Title: nrdA – Ribonucleoside-diphosphate reductase, Bordetella pertussis

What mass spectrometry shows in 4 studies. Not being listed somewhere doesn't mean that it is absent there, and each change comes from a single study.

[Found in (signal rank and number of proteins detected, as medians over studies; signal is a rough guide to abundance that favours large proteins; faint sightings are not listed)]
cultured cells: #430 of 1500 (4 studies, 360 to 540)

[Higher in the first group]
Bordetella pertussis Tohama I cultured in Steiner-Scholte medium | hfq deletion vs wild type, both in iron-replete medium | 2.2-fold (n=4)
Bordetella pertussis Tohama I cultured in Steiner-Scholte medium | iron-depleted vs iron-replete medium, wild type | 2.8-fold (n=4)

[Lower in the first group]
Bordetella pertussis Tohama I bacterial cells grown in Stainer-Scholte medium | JN1 rplN 5'-UTR mutant vs wild type | 1.9-fold (n=3)